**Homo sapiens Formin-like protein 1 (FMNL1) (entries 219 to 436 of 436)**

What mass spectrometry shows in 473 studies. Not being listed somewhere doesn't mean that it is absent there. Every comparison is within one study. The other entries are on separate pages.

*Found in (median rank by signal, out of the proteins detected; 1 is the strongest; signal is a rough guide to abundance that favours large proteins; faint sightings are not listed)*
- MEG-01 cells — #3700 of 7300 (2 studies, 3600 to 3800)
- breast — #3500 of 6600 (2 studies, 2200 to 4800)
- HLE-B3 cells — #3000 of 4600 (1 study)
- A431 cells — #3900 of 7900 (1 study)
- pancreas — #3300 of 5500 (2 studies, 2500 to 4000)
- HFFF-TERT fibroblasts (Homo sapiens with Human betaherpesvirus 5) — #3700 of 7000 (2 studies, 3400 to 4000)
- SUM159PT cells — #3600 of 6400 (3 studies, 2200 to 3900)
- transplanted colon organoids — #3100 of 4700 (1 study)
- proximal tubular epithelial cells — #3700 of 6400 (1 study)
- colon mucosa — #3300 of 4900 (1 study)
- A549 cells (Homo sapiens with Severe acute respiratory syndrome coronavirus 2) — #3500 of 5500 (2 studies, 2400 to 4500)
- SW1990 cells — #3900 of 7000 (1 study)
- LPS141 cells — #3800 of 6600 (1 study)
- HFFF2 cells — #3800 of 6700 (1 study)
- thoracic aorta — #3900 of 6800 (1 study)
- SW480 cells — #4400 of 8200 (4 studies, 3200 to 5300)
- colon organoids — #4200 of 7500 (1 study)
- PC-3 cells — #4600 of 9000 (1 study)
- CA1 region of hippocampus — #3600 of 5300 (1 study)
- exocrine pancreas parenchyma — #3800 of 5900 (1 study)
- pericytes — #4000 of 6500 (1 study)
- A549 cells (Homo sapiens with Human adenovirus C serotype 5) — #3800 of 5600 (1 study)
- pericytes (Homo sapiens with Severe acute respiratory syndrome coronavirus 2) — #4100 of 6500 (1 study)
- mesenchymal stem cells — #4300 of 7200 (2 studies, 3500 to 5200)
- pericytes (Homo sapiens with Human immunodeficiency virus 1 with Severe acute respiratory syndrome coronavirus 2) — #4100 of 6500 (1 study)
- SaOS-2 cells — #4300 of 7000 (1 study)
- fibroblasts — #4400 of 7300 (1 study)
- fibroblasts (Homo sapiens with Murine respirovirus) — #4400 of 7300 (1 study)
- 22Rv1 cells — #4100 of 6200 (2 studies, 3200 to 4900)
- A375 cells — #4100 of 6100 (2 studies)
- HMC3 cells — #4700 of 8200 (1 study)
- foreskin fibroblasts — #4500 of 7200 (1 study)
- U251 cells — #4300 of 6500 (2 studies, 3400 to 5200)
- gastric cancer cell lines — #4600 of 7500 (1 study)
- colon goblet cells — #4400 of 6800 (1 study)
- MCF-7 cells — #4300 of 6400 (2 studies, 3700 to 5000)
- DAOY cells — #4600 of 7000 (1 study)
- Hep3B2.1-7 cells — #4500 of 6600 (1 study)
- SH-SY5Y cells — #5100 of 8500 (2 studies, 4800 to 5500)
- D283 Med cells — #5600 of 9600 (1 study)
- urothelial cells — #5000 of 7500 (1 study)
- urothelial cells (Homo sapiens with BK polyomavirus) — #5100 of 7500 (1 study)
- cholangiocytes — #5100 of 7500 (1 study)
- BLM cells — #5200 of 7700 (1 study)
- SK-MEL-147 cells — #5500 of 8000 (1 study)
- iPSC-derived cardiomyocytes — #6600 of 11000 (1 study)

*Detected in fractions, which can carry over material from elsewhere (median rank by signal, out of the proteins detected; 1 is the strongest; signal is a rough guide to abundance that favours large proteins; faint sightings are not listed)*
- plasma cells, cell surface — #110 of 3500 (1 study)
- primary NK cells, extracellular vesicles — #140 of 1700 (1 study)
- MM.1S cells, cell surface — #240 of 2900 (1 study)
- regulatory T cells, extracellular vesicles — #130 of 840 (1 study)
- KE-37 cells, centrosomes — #270 of 3000 (1 study)
- monocyte-derived macrophages, culture medium — #150 of 930 (1 study)
- natural killer cells, extracellular vesicles — #130 of 700 (1 study)
- CD4+ T cells, extracellular vesicles — #160 of 1000 (1 study)
- AMO-1 cells, cell surface — #370 of 2600 (3 studies, 190 to 430)
- Jurkat cells, extracellular vesicles — #510 of 4100 (2 studies, 170 to 860)
- cardiac progenitor cells, extracellular vesicles — #300 of 1300 (1 study)
- PLB-985 cells, extracellular vesicles (Homo sapiens with Aspergillus fumigatus) — #330 of 1500 (1 study)
- A549 cells, early endosomes (Homo sapiens with Influenza A virus) — #760 of 7400 (1 study)
- PLB-985 cells, extracellular vesicles — #340 of 1500 (1 study)
- MDA-MB-231 cells, extracellular vesicles — #420 of 2000 (2 studies, 300 to 540)
- neutrophils, cytosol — #400 of 1500 (1 study)
- A549 cells, late endosomes (Homo sapiens with Influenza A virus) — #900 of 7200 (1 study)
- REH cells, cell surface — #510 of 2300 (1 study)
- L363 cells, cell surface — #680 of 3000 (1 study)
- neuroblastoma xenograft, plasma membrane — #870 of 4300 (1 study)
- appendix, lysosome-enriched fraction — #640 of 2100 (1 study)
- RPMI 8226 cells, cell surface — #760 of 2900 (2 studies, 660 to 860)
- MOLM-14 cells, extracellular vesicles — #800 of 2800 (1 study)
- K562 cells, lysosomal insoluble fraction — #1000 of 3600 (1 study)
- K562 cells, lysosomes — #1100 of 3700 (1 study)

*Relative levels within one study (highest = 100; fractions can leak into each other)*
- haematopoietic and lymphoid cancer cell lines 100, pleura cancer cell lines 51, urinary tract cancer cells 41, thyroid cancer cells 36, down to bone cancer cell lines 10
- HCC1937 cells 100, HCC70 cells 64, LCC2 cells 41, MCF7 cells 37, down to SK-BR-3 cells 26
- SUM149PT cells 100, MDA-MB-157 cells 41, HCC38 cells 39, HCC1143 cells 35, down to HCC1419 cells 16
- MDA-MB-231 cells 100, HCC1937 cells 42, HCC1599 cells 27, MDA-MB-468 cells 27, down to HCC2157 cells 23
- Kupffer cells 100, liver sinusoidal endothelial cells 1
- REH cells cell surface 100, KOPN-8 cells cell surface 31, EBV B lymphoblastoid cells cell surface 18, BV-173 cells cell surface 13, down to SEM cells cell surface 6
- SKM-1 cells 100, PL-21 cells 75, EOL-1 cells 66, OCI-AML5 cells 65, down to HEL92.1.7 cells 12
- TALL-104 cells 100, COG-LL-317 cells 63, PEER cells 59, MOLT-13 cells 59, down to NALM-6 cells 19
- SU.86.86 cells 100, KYSE-270 cells 9, COR-L24 cells 4
- Jurkat cells 100, HEK293T cells 17, SK-N-AS cells 14, CAL-33 cells 10
- U2OS cells 100, RPE1 cells 63, HCT116 cells 11, HEK293T cells 8
- SNU-387 cells 100, PH5CH hepatocytes 15, SNU-182 cells 7, PLC/PRF/5 cells 3, down to HLF cells 1
- Jurkat cells 100, NCI-H2030 cells 98, LPS141 cells 86, K562 cells 42, down to SK-MEL-147 cells 9
- U266 cells extracellular vesicles 100, H929 cells extracellular vesicles 44, MM.1S cells extracellular vesicles 16
- Jurkat cells 100, GAMG cells 36, A549 cells 31, U2OS cells 4, down to HEK293 cells 1
- SNU-387 cells 100, PH5CH-LTm cells 21, PH5CH cells 15, PH5CM-LTb1 cells 14, down to HLF cells 1
- GIN8 cells membranes 100, GIN31 cells membranes 39
- NOMO-1 cells 100, MOLM-16 cells 80, K562 cells 38

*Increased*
- Crohn's disease affected area vs control [ascending colon biopsies from pediatric patients]: 4.5-fold (n=32)
- osteogenic induction for 14 days vs growth medium (day 0), mock control cells [human ASC/TERT1 adipose-derived mesenchymal stem cells carrying an empty vector]: 4.8-fold (n=3)
- HIV-1 and SARS-CoV-2 co-infection vs mock [primary human brain astrocytes cultured from healthy cortical tissue]: 1.4-fold (n=3)
- 24 h after induction vs uninduced, both DMSO vehicle [chromatin fraction of human BLaER1 cells]: 4.5-fold (n=3)
- 7 days storage vs immediate processing, citrate tube [large extracellular vesicles isolated from blood plasma of healthy adults]: 58-fold (n=3)
- inflamed Crohn's disease vs non-IBD control [colon mucosa from surgical resections of humans]: 2.8-fold (n=8)
- Torin vs DMSO [cultured human cells (FamC set)]: 1.4-fold (n=4)
- Torin vs DMSO [cultured human cells (FamB set)]: 1.3-fold (n=4)
- Barrett's esophagus vs normal esophagus [esophageal biopsies from humans]: 2.6-fold (n=5)
- HSV-1 infection 72 h vs 0 h [human gingival fibroblasts cultured in vitro]: 1.5-fold (n=3)
- chloroquine vs untreated [human Hap1 cells]: 2.4-fold (n=2)
- gefitinib-resistant HCC827/GR vs parental HCC827 [human HCC827 lung adenocarcinoma cells]: quantified only in GR resistant (n=3)
- PSTK knockout vs wild type [human HT-1080 cells]: 1.7-fold (n=5)
- PSTK knockout vs wild type, both treated with BSO [human HT-1080 cells]: 1.7-fold (n=5)
- day 7 of neuronal induction vs undifferentiated iPSCs [human iPSC-derived cells carrying doxycycline-inducible NGN2, cultured feeder-free]: quantified only in Day 7 neurons (n=3)
- day 14 of neuronal induction vs undifferentiated iPSCs [human iPSC-derived cells carrying doxycycline-inducible NGN2, cultured feeder-free]: quantified only in Day 14 neurons (n=3)
- aneurysm tissue without thrombus vs control aorta [infrarenal abdominal aorta tissue from human adults]: 3.2-fold (n=5)
- Crohn's disease vs healthy control [intestinal biopsies (ileum or colon) from newly diagnosed, treatment-naive patients and healthy controls]: 2.2-fold (n=67)
- IFNγ plus LPS vs IL-4 (48 h) [macrophages differentiated from human induced pluripotent stem cells]: 1.6-fold (n=3)
- activation for 18 h vs unstimulated [human Jurkat T cells]: 1.7-fold (n=3)
- PMA vs untreated, in SNORD91A-inactivated cells [human K562 cells with SNORD91A gene inactivated]: 1.7-fold (n=4)
- MYLIP knockdown vs non-targeting control [lysosomes isolated by Lyso-IP from human K562 CRISPRi cells (total lysosomal extract)]: 1.6-fold (n=3)
- differentiation day 2 (48 h) vs proliferating myoblasts (day -1) [immortalized human KM155C25 skeletal muscle satellite cells]: 1.7-fold (n=3)
- differentiation day 3 (72 h) vs proliferating myoblasts (day -1) [immortalized human KM155C25 skeletal muscle satellite cells]: 2.1-fold (n=3)
- differentiation day 4 (96 h) vs proliferating myoblasts (day -1) [immortalized human KM155C25 skeletal muscle satellite cells]: 2.2-fold (n=3)
- hepatocellular carcinoma tumor vs adjacent non-tumor tissue [liver tissue from patients with hepatocellular carcinoma]: 2.4-fold (n=124)
- lymphocyte-rich hepatocellular carcinoma vs adjacent normal tissue [formalin-fixed paraffin-embedded liver tissue from patients with hepatocellular carcinoma]: 5.2-fold (n=13)
- MALAT1 knockdown vs negative control [human LM3 hepatocellular carcinoma cells]: 1.6-fold (n=3)
- MDA-MB-231 triple-negative breast cancer cells vs non-tumorigenic MCF-10A cells [human MDA-MB-231 breast cancer cells vs human MCF-10A breast epithelial cells]: 18-fold (n=9)
- radioresistant vs parental (radiosensitive) [human MDA-MB-231 triple-negative breast cancer cells]: 1.6-fold (n=3)
- IGF1 supplementation vs none, day 3 of differentiation [primary human myotubes differentiated in culture from skeletal muscle myoblasts in serum-free medium]: 1.6-fold (n=4)
- day 10 vs day 1 of differentiation, without IGF1 [primary human myotubes differentiated in culture from skeletal muscle myoblasts in serum-free medium]: 1.6-fold (n=4)
- compound T (48 h) vs DMSO [human PC3 cells]: 1.7-fold (n=3)
- CTCF degradation by IAA (48 h) vs untreated [human SEM B-cell acute lymphoblastic leukemia cells carrying an auxin-inducible degron on CTCF]: 1.4-fold (n=3)
- 2 days after wounding vs 1 day after wounding [full-thickness skin biopsies from leg wounds of healthy older adults]: 1.7-fold (n=14)
- 7 days after wounding vs 1 day after wounding [full-thickness skin biopsies from leg wounds of healthy older adults]: 1.4-fold (n=14)
- 500 nM decitabine vs untreated [human SKOV3-IP1 ovarian cancer cells]: 9.9-fold (n=3)
- periprosthetic joint infection vs non-infectious arthroplasty failure [sonicate fluid from arthroplasty components removed at revision surgery from people]: 4-fold (n=24)
- SW620 vs SW480 cells [human SW620 colorectal adenocarcinoma cells vs human SW480 colorectal adenocarcinoma cells]: 2-fold (n=3)
- LPS (100 ng/ml, 24 h) vs untreated [human THP-1 monocytic cells]: 2.1-fold (n=3)
- PMA (24 h) vs untreated, in CAPN2 knockout cells [human CAPN2-knockout THP-1 cells]: 2.3-fold (n=4)
- 40 nM bis-HTE-dd-cGAMP for 18 h vs untreated [human THP-1 monocytic cells]: 1.6-fold (n=4)
- type B3 thymoma vs type A thymoma [human thymus tissue]: quantified only in thymoma B3 (n=5)
- prostratin vs untreated [human U1 promonocytic cells latently infected with HIV-1]: 1.5-fold (n=3)
- temozolomide for 21 days vs untreated [human U251 glioblastoma cells under continuous temozolomide treatment]: 1.6-fold (n=5)
- U266 EVs vs MM.1s EVs [extracellular vesicles from human U266 multiple myeloma cells vs extracellular vesicles from human MM.1s multiple myeloma cells]: 6.3-fold (n=3)

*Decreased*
- EBV infection (2 days) vs uninfected [primary B cells isolated from human peripheral blood and cultured]: 1.6-fold (n=3)
- EBV infection (4 days) vs uninfected [primary B cells isolated from human peripheral blood and cultured]: 2.5-fold (n=3)
- EBV infection (7 days) vs uninfected [primary B cells isolated from human peripheral blood and cultured]: 3.1-fold (n=3)
- EBV infection (14 days) vs uninfected [primary B cells isolated from human peripheral blood and cultured]: 3.2-fold (n=3)
- EBV infection (28 days) vs uninfected [primary B cells isolated from human peripheral blood and cultured]: 2.9-fold (n=3)
- c9+FTLD-TDP vs healthy control [brain tissue from human donors]: 13-fold (n=10)
- embryoid bodies vs iPSCs [embryoid bodies differentiated from human hi12 iPSCs vs human hi12 induced pluripotent stem cells]: 1.3-fold (n=3)
- day 1 vs day 0 of neuronal differentiation [H9 human embryonic stem cells differentiating into induced neurons by NGN2 induction]: 1.8-fold (n=2)
- day 2 vs day 0 of neuronal differentiation [H9 human embryonic stem cells differentiating into induced neurons by NGN2 induction]: 1.4-fold (n=2)
- day 4 vs day 0 of neuronal differentiation [H9 human embryonic stem cells differentiating into induced neurons by NGN2 induction]: 1.7-fold (n=2)
- day 6 vs day 0 of neuronal differentiation [H9 human embryonic stem cells differentiating into induced neurons by NGN2 induction]: 2.1-fold (n=2); this study has 3 more such comparisons
- CTL019 CAR-T cells (3 days) vs no CAR-T cells, non-targeting control [human JeKo-1 mantle cell lymphoma cells with CRISPR activation]: 1.6-fold (n=3)
- erdafitinib-resistant vs parental [human JMSU1 bladder cancer cells]: 1.5-fold (n=3)
- ATP6V1E1 knockdown vs non-targeting control [lysosomes isolated by Lyso-IP from human K562 CRISPRi cells (total lysosomal extract)]: 2.4-fold (n=3)
- imatinib-resistant ImR vs parental K562, both drug-free [human K562 chronic myeloid leukemia cells and their imatinib-resistant derivative ImR]: 2.7-fold (n=4)
- hepatocellular carcinoma vs intrahepatic cholangiocarcinoma on normal liver [fresh-frozen tumour tissue from patients with liver or bile duct cancers]: 2.9-fold (n=6)
- M1 macrophages vs monocytes [monocyte-derived myeloid cells from healthy human blood donors vs monocytes from healthy human blood donors]: 2-fold (n=3)
- M2 macrophages vs monocytes [monocyte-derived myeloid cells from healthy human blood donors vs monocytes from healthy human blood donors]: 2-fold (n=3)
- palbociclib (7 days) vs DMSO, in serum-containing medium [human MDA-MB-231 breast cancer cells]: 1.5-fold (n=2)
- palbociclib (7 days) vs DMSO, serum-free medium for the last 24 h [human MDA-MB-231 breast cancer cells]: 1.8-fold (n=3)
- interleukin-4 (M2a polarisation) vs M-CSF-only control [surface proteins of human monocyte-derived macrophages differentiated in culture from CD14+ blood monocytes]: 1.7-fold (n=2)
- CAF-induced MDSC vs immature dendritic cells [monocyte-derived myeloid cells from healthy human blood donors]: 1.5-fold (n=3)
- primary ciliary dyskinesia vs cystic fibrosis before therapy [sputum of adults and adolescents]: 2.4-fold (n=29)
- chronic vs acute stimulation at day 6 [in vitro stimulated primary human T cells]: 2.2-fold (n=3)
- chronic vs acute stimulation at day 8 [in vitro stimulated primary human T cells]: 2.8-fold (n=3)

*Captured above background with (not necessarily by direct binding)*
- mycBirA*-Rab11a vs mycBirA* alone [streptavidin pull-downs from human A2780 ovarian cancer cells expressing mycBirA*]: quantified only in Rab11a (n=4)
- mycBirA*-Rab25 vs mycBirA* alone [streptavidin pull-downs from human A2780 ovarian cancer cells expressing mycBirA*]: quantified only in Rab25 (n=4)
- CD9-TurboID vs cytosolic TurboID, 30 min biotin [streptavidin pull-downs of biotinylated proteins from CD9-knockout human A549 lung epithelial cells]: quantified only in CD9 uninfected 30 min (n=3)
- CD9-TurboID vs cytosolic TurboID, 60 min biotin [streptavidin pull-downs of biotinylated proteins from CD9-knockout human A549 lung epithelial cells]: quantified only in CD9 uninfected 60 min (n=3)
- CD9-TurboID vs cytosolic TurboID, 240 min biotin [streptavidin pull-downs of biotinylated proteins from CD9-knockout human A549 lung epithelial cells]: quantified only in CD9 uninfected 240 min (n=3)
- biotin vs no biotin in MyrPalm-BirA* cells [streptavidin pull-downs from human cells expressing MyrPalm-BirA*]: quantified only in MyrPalm plus biotin (n=4)
- MyrPalm-BirA* with biotin vs non-targeted BirA* [streptavidin pull-downs from human cells expressing MyrPalm-BirA* vs streptavidin pull-downs from human cells expressing BirA*]: quantified only in MyrPalm plus biotin (n=3)
- LNA phosphorothioate SSO pull-down vs beads alone [streptavidin bead pull-downs from lysates of differentiated human KM571 muscle cells]: quantified only in LNA SSO (n=3)

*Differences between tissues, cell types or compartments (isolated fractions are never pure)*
- immune-enriched vs tumor-enriched cellular neighborhood [archival FFPE triple-negative breast cancer tissue, laser-microdissected cellular neighborhoods]: 9.9-fold higher (n=4)
- P1 subpopulation vs unfractionated bulk sEVs [Homo sapiens cardiac progenitor cells extracellular vesicles]: 12-fold higher (n=4)
- CD8+ T cells vs B cells [Homo sapiens]: 1.5-fold higher (n=4)
- 30,000 g pellet vs 10,000 g pellet [extracellular vesicles from conditioned medium of human Jurkat cells]: 1.8-fold higher (n=3)
- 100,000 g pellet vs 10,000 g pellet [extracellular vesicles from conditioned medium of human Jurkat cells]: 2.1-fold higher (n=3)
- low-density vs normal-density neutrophils, both from G-CSF-treated donors [Homo sapiens]: 2.6-fold lower (n=6)
- low-density vs normal-density neutrophils, both after surgery [Homo sapiens]: 2-fold lower (n=4)
- small extracellular vesicles vs cell lysate [human SW620 colorectal cancer cells]: quantified only in SW620 sEV (n=3)
- large extracellular vesicles vs cell lysate [human SW620 colorectal cancer cells]: quantified only in SW620 lEV (n=3)

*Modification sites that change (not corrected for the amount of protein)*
- K706 GlyGly(K) remnant of ubiquitin and ISG15 conjugation (O95466): ISG15 knockdown vs control [lipid droplets isolated from oleic acid-treated, Mycobacterium tuberculosis-infected human THP-1 macrophages]: quantified only in Control (n=3)
- K724 GlyGly(K) remnant of ubiquitin and ISG15 conjugation (O95466): ISG15 knockdown vs control [lipid droplets isolated from oleic acid-treated, Mycobacterium tuberculosis-infected human THP-1 macrophages]: quantified only in Control (n=3)
- S1031 phosphorylation (O95466): activation for 6 h vs unstimulated [human Jurkat T cells]: 1.6-fold higher (n=3)
- S1031 phosphorylation (O95466): 2 µM rosiglitazone vs solvent control [differentiated human SGBS adipocytes at day 12]: 10-fold lower (n=4)
- S1031 phosphorylation (O95466): differentiated adipocytes (solvent) vs preadipocytes [differentiated human SGBS adipocytes at day 12 vs human SGBS preadipocytes]: 2.7-fold higher (n=4)
- S1031 phosphorylation (O95466): SCF (8 min) vs untreated [human skin-derived mast cells cultured from skin]: 4.5-fold lower (n=3)
- S1031 phosphorylation (O95466): SCF (30 min) vs untreated [human skin-derived mast cells cultured from skin]: 6.6-fold lower (n=3)
- S1031 phosphorylation (O95466): SCF (8 min) vs untreated [human skin-derived mast cells cultured from foreskin tissue]: 4.5-fold lower (n=3)
- S1031 phosphorylation (O95466): SCF (30 min) vs untreated [human skin-derived mast cells cultured from foreskin tissue]: 6.6-fold lower (n=3)
- S1031 phosphorylation (O95466): PIK3R2 siRNA vs nonspecific siRNA [human SKOV3 ovarian cancer cells]: 2.3-fold lower (n=3)
- S184 phosphorylation (O95466): hypoxia and glucose deprivation vs normoxia and glucose-replete [human 5637 bladder cancer cells]: 2.7-fold higher (n=3)
- S184 phosphorylation (O95466): 30 min anti-IgM stimulation vs unstimulated, both with DMSO solvent [human BL-2 Burkitt lymphoma cells]: 2.1-fold lower (n=2)
- S184 phosphorylation (O95466): MRTX1257 (72 h) vs DMSO [human NCI-H358 lung cancer cells]: 1.6-fold lower (n=4)
- S184 phosphorylation (O95466): 10% serum (10 min) vs untreated [human HaCaT cells]: 11-fold lower (n=4)
- S184 phosphorylation (O95466): activation for 15 min vs unstimulated [human Jurkat T cells]: 2.3-fold lower (n=3)
- S184 phosphorylation (O95466): activation for 6 h vs unstimulated [human Jurkat T cells]: 3.7-fold lower (n=3)
- S184 phosphorylation (O95466): 10% serum (10 min) vs untreated [human MIA PaCa-2 cells]: 2-fold lower (n=4)
- S184 phosphorylation (O95466): 10% serum (10 min) vs untreated [human ML-1 cells]: 15-fold lower (n=4)
- S184 phosphorylation (O95466): ZNF217 knockout vs wild type [human RC-K8 lymphoma cell clones]: 2.1-fold higher (n=4)
- S184 phosphorylation (O95466): DYRK1B-SFB overexpression (doxycycline, 36 h) vs DYRK1B control line [human RPE1 epithelial cells]: 1.3-fold higher (n=2)
- S184 phosphorylation (O95466): differentiated adipocytes (solvent) vs preadipocytes [differentiated human SGBS adipocytes at day 12 vs human SGBS preadipocytes]: 3.7-fold higher (n=4)
- S184 phosphorylation (O95466): SCF (8 min) vs untreated [human skin-derived mast cells cultured from skin]: 4.6-fold lower (n=3)
- S184 phosphorylation (O95466): SCF (30 min) vs untreated [human skin-derived mast cells cultured from skin]: 3.5-fold lower (n=3)
- S184 phosphorylation (O95466): SCF (8 min) vs untreated [human skin-derived mast cells cultured from foreskin tissue]: 4.6-fold lower (n=3)
- S184 phosphorylation (O95466): SCF (30 min) vs untreated [human skin-derived mast cells cultured from foreskin tissue]: 3.5-fold lower (n=3)
- S184 phosphorylation (O95466): 4 days vs 0 min of differentiation [human pluripotent stem cells differentiating into cerebral organoids]: 2.2-fold lower (n=4)
- S184 phosphorylation (O95466): 8 days vs 0 min of differentiation [human pluripotent stem cells differentiating into cerebral organoids]: 1.8-fold lower (n=4)
- S279 phosphorylation (A0A0A0MR62): DYRK1A(WT)-SFB overexpression vs parental [human RPE-1 retinal pigment epithelial cells]: 2.3-fold lower (n=4)
- S279 phosphorylation (A0A0A0MR62): kinase-dead DYRK1A(K188R)-SFB vs wild-type DYRK1A-SFB overexpression [human RPE-1 retinal pigment epithelial cells]: 1.4-fold higher (n=4)
- S624 phosphorylation (O95466): RICTOR shRNA vs scrambled shRNA, both not irradiated [human ACHN kidney cancer cells with RICTOR shRNA vs human ACHN kidney cancer cells with scrambled shRNA]: 1.7-fold lower (n=4)
- S624 phosphorylation (O95466): 30 min anti-IgM stimulation vs unstimulated, both with DMSO solvent [human BL-2 Burkitt lymphoma cells]: 1.6-fold higher (n=2)
- S624 phosphorylation (O95466): 10% serum (10 min) vs untreated [human MIA PaCa-2 cells]: 2.2-fold higher (n=4)
- S624 phosphorylation (O95466): USP7 inhibitor (4 h) vs untreated [human retinal pigment epithelial cells]: 1.3-fold higher (n=2)
- S624 phosphorylation (O95466): DYRK1B-SFB overexpression (doxycycline, 36 h) vs DYRK1B control line [human RPE1 epithelial cells]: 1.5-fold higher (n=2)
- S624 phosphorylation (O95466): 2 µM rosiglitazone vs solvent control [differentiated human SGBS adipocytes at day 12]: 1.9-fold lower (n=4)
- S624 phosphorylation (O95466): LB-100 (4 µM, 12 h) vs untreated [human SW-480 colorectal adenocarcinoma cells]: 1.7-fold higher (n=4)
- S675 phosphorylation (O95466): SCF (30 min) vs untreated [human skin-derived mast cells cultured from skin]: 3.2-fold higher (n=3)
- S675 phosphorylation (O95466): SCF (30 min) vs untreated [human skin-derived mast cells cultured from foreskin tissue]: 3.2-fold higher (n=3)
- S950 phosphorylation (O95466): 18 nM carfilzomib (24 h) vs DMSO [human MM.1S multiple myeloma cells]: 15-fold higher (n=3)
- T1020 phosphorylation (O95466): 30 min anti-IgM stimulation vs unstimulated, both with DMSO solvent [human BL-2 Burkitt lymphoma cells]: 1.5-fold lower (n=2)
- T1020 phosphorylation (O95466): LB-100 (4 µM, 12 h) vs untreated [human SW-480 colorectal adenocarcinoma cells]: quantified only in LB-100 (n=4)